Compounds captured on XAD16 resin from anaerobic Cutibacterium acnes monocultures in BHI broth

Cutibacterium acnes, an anaerobic skin commensal, was grown alone for several days without oxygen in brain heart infusion broth containing XAD16 adsorbent resin. The resin traps hydrophobic small molecules from the culture. It was extracted with methanol and analysed by reversed-phase LC-MS/MS, and compounds were named by matching fragment spectra to libraries.

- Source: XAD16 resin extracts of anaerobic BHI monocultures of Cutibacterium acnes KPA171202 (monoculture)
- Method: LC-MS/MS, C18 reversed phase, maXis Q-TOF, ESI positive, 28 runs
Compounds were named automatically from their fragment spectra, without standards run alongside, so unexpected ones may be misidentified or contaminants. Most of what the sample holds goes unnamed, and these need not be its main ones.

metabolite	runs_found_in
1-Acetyl-beta-carboline	23/28
Indolelactic acid	20/28
Citrulline	10/28
Phe-C6:0	5/28

Citrulline fits the arginine deiminase pathway, which C. acnes uses to make energy from arginine under anaerobic conditions. Indolelactic acid and 1-acetyl-beta-carboline are tryptophan-derived compounds.